3-Hydroxybutyrylglycine

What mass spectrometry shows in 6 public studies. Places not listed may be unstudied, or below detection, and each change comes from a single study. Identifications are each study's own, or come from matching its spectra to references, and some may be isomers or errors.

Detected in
  blood plasma (Homo sapiens): 3 studies
  blood plasma (Mus musculus): 2 studies
  blood serum (Homo sapiens): 1 study
  blood serum (Homo sapiens with Plasmodium falciparum): 1 study
  urine (Homo sapiens): 1 study
  feces (microbial community with Homo sapiens): 1 study

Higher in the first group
  high-dose glucagon infusion 71 h vs before infusion — blood plasma of healthy adults with overweight or obesity — 1.7-fold (n=10)